Title: Smad3 – Mothers against decapentaplegic homolog 3 in Rattus norvegicus

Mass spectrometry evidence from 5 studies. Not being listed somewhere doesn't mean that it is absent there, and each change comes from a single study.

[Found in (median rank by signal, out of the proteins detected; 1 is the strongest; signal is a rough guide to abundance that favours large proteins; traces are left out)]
kidney	no. 3600 of 7600 (2 studies, 2700 to 4500)
frontal cortex	no. 3900 of 6700 (1 study)
bone marrow mesenchymal stromal cells	no. 4300 of 7300 (1 study)
kidney tubules	no. 4000 of 5900 (1 study)
glomerulus	no. 4200 of 6200 (1 study)